Title: Ipp (Actin-binding protein IPP) in Mus musculus

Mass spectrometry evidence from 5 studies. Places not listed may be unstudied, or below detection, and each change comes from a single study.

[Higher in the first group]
CD3/CD28 stimulation for 48 h vs not stimulated, Foxk1 knockout — CD8+ T cells from wild-type mice — 1.8× (n=4)
CGI-58 ASO vs control ASO, both on CDAHFD — liver of mice fed a choline-deficient, L-amino acid-defined, high-fat diet — 1.5× (n=6)

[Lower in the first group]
Myc knockout vs control — splenic follicular B cells from mice, sorted and activated in culture with anti-IgM and IL-4 for 24 h — 2.1× (n=3)
4F mini-oocytes (day 21) vs in vivo fully grown oocytes — oocyte-like cells (mini-oocytes) induced in culture from mouse embryonic stem cells vs fully grown oocytes collected from ovaries of mice — 1.9× (n=3)

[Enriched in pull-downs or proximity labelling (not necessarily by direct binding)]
C15-TurboID proximity labeling vs 802-TurboID control — streptavidin pull-downs from mouse cells expressing ectromelia virus C15 protein constructs — 2.1× (n=5)